itga6b (Integrin, alpha 6b), Danio rerio

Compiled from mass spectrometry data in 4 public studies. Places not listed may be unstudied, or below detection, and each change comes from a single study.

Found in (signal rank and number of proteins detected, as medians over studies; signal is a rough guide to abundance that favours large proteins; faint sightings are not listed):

sperm; rank 950 of 4700 (1 study)
larval trunk; rank 2000 of 5700 (1 study)
larva; rank 2400 of 6000 (1 study)
eye; rank 1900 of 2700 (1 study)